Mus musculus Cmtr2 – Cap-specific mRNA (nucleoside-2'-O-)-methyltransferase 2

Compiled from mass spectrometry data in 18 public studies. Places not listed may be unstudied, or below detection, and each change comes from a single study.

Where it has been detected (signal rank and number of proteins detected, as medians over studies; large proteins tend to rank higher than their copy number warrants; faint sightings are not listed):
* late 2-cell embryo: #1600 of 5200 (2 studies, 1600 to 1700)
* late 1-cell embryo: #1800 of 5200 (2 studies, 1700 to 1900)
* MII oocytes: #1900 of 5200 (2 studies, 1800 to 2100)
* activated CD4+ T cells: #2100 of 4600 (2 studies, 1500 to 2700)
* lung adenocarcinoma cells: #2500 of 5500 (1 study)
* naive CD4+ T cells: #2900 of 4500 (1 study)
* CD8+ T cells: #5100 of 7900 (1 study)
* ML-1 cells: #4900 of 7000 (1 study)
* embryonic fibroblasts: #5300 of 7700 (1 study)

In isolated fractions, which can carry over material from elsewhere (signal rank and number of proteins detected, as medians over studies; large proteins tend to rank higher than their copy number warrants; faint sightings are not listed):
* embryonic fibroblasts, membranes: #540 of 3700 (1 study)

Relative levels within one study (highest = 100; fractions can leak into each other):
* 4-cell embryo 100, late 2-cell embryo 93, late 1-cell embryo 84, MII oocytes 82, down to blastocyst 40

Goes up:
* primary B cells from mouse lymph nodes; activated vs naive: 1.8x (n=3)
* CD19+ B cells sorted from lymph nodes of adult C57BL/6 mice; LPS and IL-4 (24 h) vs naive: quantified only in LPS + IL-4 (n=3)
* B cells purified from lymph nodes of adult C57BL/6 mice; anti-IgM + anti-CD40 + IL-4 (40 h) vs naive: 2.4x (n=3)
* B cells purified from lymph nodes of adult C57BL/6 mice; anti-IgM + IL-4 (40 h) vs naive: 2.9x (n=3)
* primary CD4+ T cells from mice transduced with a Foxk1 vector vs primary CD4+ T cells from mice transduced with an empty vector; FOXK1 overexpression vs empty vector, both activated with CD3/CD28 for 24 h: 1.5x (n=4)
* primary CD4+ T cells from mice transduced with an empty vector; CD3/CD28 activation for 24 h vs non-stimulated, empty vector: 2.4x (n=4)
* primary CD4+ T cells from mice transduced with an empty vector; CD3/CD28 activation for 48 h vs non-stimulated, empty vector: 4.2x (n=4)
* CD8+ T cells from wild-type mice; CD3/CD28 stimulation for 48 h vs not stimulated, Foxk1 knockout: 2.1x (n=4)
* mouse embryonic fibroblasts and early iPSC colonies during reprogramming with Yamanaka factors; day 3 vs day 0 of reprogramming, wild-type: 1.9x (n=3)
* mouse embryonic fibroblasts and early iPSC colonies during reprogramming with Yamanaka factors; day 3 vs day 0 of reprogramming, CYLD-deficient: 2.2x (n=3)
* allograft tumors of mouse melanoma cells grown in C57BL/6 mice; Ndufs4 knockout vs non-targeting control: 1.4x (n=4)

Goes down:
* mouse Hepa1-6 hepatoma cells; 6-AN/Cys@ZIF-8 (24 h) vs untreated: 1.5x (n=4)

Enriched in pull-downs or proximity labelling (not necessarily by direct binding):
* biotin-phenol proximity-labeled streptavidin pull-downs from AAV-infected primary mouse cortical neurons; APEX2-CDK3 proximity labeling vs control AAV: quantified only in APEX2-CDK3 (n=3)
* streptavidin pull-downs with biotinylated RNA oligonucleotides from lysate of mouse NSC-34 cells; Biotin-pd7SK pull-down vs scrambled Biotin-scr control: quantified only in 7SK pull-down (n=3)
* nucleic acid affinity pull-downs from lysates of mouse RAW 264.7 macrophages; 5' cap ssRNA vs 5' hydroxyl ssRNA: 110x (n=4)
* nucleic acid affinity pull-downs from lysates of mouse RAW 264.7 macrophages; 5' cap0 ssRNA vs 5' hydroxyl ssRNA: 100x (n=4)
* nucleic acid affinity pull-downs from lysates of mouse RAW 264.7 macrophages; 5' cap1 ssRNA vs 5' hydroxyl ssRNA: 67x (n=4)
* nucleic acid affinity pull-downs from lysates of mouse RAW 264.7 macrophages; 5' cap0 dsRNA vs 5' hydroxyl dsRNA: quantified only in dsRNA-CAP0 (n=4)